## Uncharacterized protein (GSTA1) in Sus scrofa

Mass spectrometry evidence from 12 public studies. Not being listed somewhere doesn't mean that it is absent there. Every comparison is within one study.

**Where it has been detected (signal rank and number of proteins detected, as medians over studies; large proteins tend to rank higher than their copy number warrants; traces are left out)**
duodenum [#27 of 3500 (1 study)]
jejunum [#45 of 3500 (1 study)]
liver [#54 of 3700 (2 studies, 41 to 66)]
bladder urothelium [#95 of 490 (1 study)]
stomach pylorus [#280 of 3000 (1 study)]
granulosa cells [#380 of 4300 (1 study)]
ileum [#390 of 3300 (1 study)]
endometrium [#520 of 5100 (1 study)]
jejunum [#280 of 1300 (1 study)]
kidney [#740 of 3300 (1 study)]
sperm [#610 of 1800 (1 study)]
distal colon [#870 of 3200 (1 study)]
cecum [#960 of 3500 (1 study)]
jejunum (Sus scrofa domesticus with Porcine epidemic diarrhea virus) [#570 of 1300 (1 study)]
pancreas [#2400 of 6000 (1 study)]

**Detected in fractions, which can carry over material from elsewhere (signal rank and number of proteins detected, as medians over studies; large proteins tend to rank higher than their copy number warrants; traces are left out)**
liver, cytosol [#51 of 1300 (1 study)]
small intestine, decellularized extracellular matrix [#96 of 320 (1 study)]

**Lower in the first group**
PEDV infection vs uninfected control [jejunum of 7-day-old piglets]: 1.8x (n=7)